## PF3D7_0304500 1-cys-glutaredoxin-like protein-1, Plasmodium falciparum [O97232]

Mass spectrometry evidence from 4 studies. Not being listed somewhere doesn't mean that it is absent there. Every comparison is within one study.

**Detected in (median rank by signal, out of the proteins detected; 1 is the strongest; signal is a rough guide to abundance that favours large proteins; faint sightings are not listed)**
- asexual blood stage (Plasmodium falciparum with Homo sapiens) [no. 1200 of 5900 (1 study)]
- cultured cells [no. 1200 of 3800 (2 studies, 1100 to 1400)]
- gametocytes [no. 1500 of 4300 (1 study)]
- stage V gametocytes [no. 1200 of 2300 (1 study)]

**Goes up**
- GD1 knockout vs wild type, day 5 [Plasmodium falciparum gametocytes in cultured human red blood cells]: 1.5-fold (n=5)